High density lipoprotein binding protein (HDLBP), Felis catus [A0A2I2UMD6]

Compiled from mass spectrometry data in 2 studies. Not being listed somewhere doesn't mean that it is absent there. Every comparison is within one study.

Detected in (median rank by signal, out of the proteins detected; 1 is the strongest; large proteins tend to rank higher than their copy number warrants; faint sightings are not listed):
• skeletal muscle [rank 790 of 2100 (1 study)]
• connective tissue [rank 800 of 1800 (1 study)]
• oocytes [rank 1800 of 3200 (1 study)]